TGGT1_231070 (Protein kinase), Toxoplasma gondii

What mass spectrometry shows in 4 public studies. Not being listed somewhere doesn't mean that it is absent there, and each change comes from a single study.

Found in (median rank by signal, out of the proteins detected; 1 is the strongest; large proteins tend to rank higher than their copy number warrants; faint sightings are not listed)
tachyzoites | no. 890 of 4800 (2 studies, 740 to 1000)
cultured cells | no. 1200 of 2600 (1 study)

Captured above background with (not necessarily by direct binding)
TgTEP-TurboID vs wild type, 30 min biotin [streptavidin pull-downs of biotinylated proteins from Toxoplasma gondii RH tachyzoites]: quantified only in TgTEP-TurboID 30 min (n=3)